## Macaca mulatta TBCB (Tubulin-folding cofactor B) [H9EMA0]

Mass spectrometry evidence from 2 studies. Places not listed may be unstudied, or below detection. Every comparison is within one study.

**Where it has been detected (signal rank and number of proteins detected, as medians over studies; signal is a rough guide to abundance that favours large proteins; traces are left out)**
* dorsolateral prefrontal cortex	no. 680 of 1100 (1 study)
* entorhinal cortex	no. 750 of 1300 (1 study)

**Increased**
* water-insoluble vs water-soluble fraction, young [lens nucleus of female rhesus macaques]: 9.2× (n=4)